Vascular cell adhesion molecule 1 (VCAM1), Sus scrofa [F1S567]

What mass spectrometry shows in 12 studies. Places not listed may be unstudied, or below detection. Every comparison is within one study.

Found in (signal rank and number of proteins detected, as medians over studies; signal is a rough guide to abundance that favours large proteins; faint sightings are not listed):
blood plasma  #300 of 1000 (1 study)
cerebrospinal fluid  #320 of 740 (1 study)
blood serum  #210 of 320 (1 study)
endometrium  #1200 of 5100 (1 study)
granulosa cells  #1200 of 3100 (1 study)
anterior pituitary cells  #2100 of 6400 (1 study)
caudate nucleus  #2000 of 5100 (1 study)
cerebral cortex  #2500 of 4600 (1 study)
right atrium  #2800 of 5200 (1 study)
left ventricle  #2900 of 5000 (1 study)
lung  #3400 of 6100 (1 study)
liver  #3300 of 5600 (1 study)
pancreas  #3700 of 6900 (1 study)
right ventricle  #3200 of 5000 (1 study)
longissimus dorsi muscle  #3200 of 5100 (1 study)
left atrium  #3600 of 5200 (1 study)

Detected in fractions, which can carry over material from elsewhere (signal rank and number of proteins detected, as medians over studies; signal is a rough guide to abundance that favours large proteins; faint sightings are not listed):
blood plasma, depleted of abundant proteins  #200 of 1100 (1 study)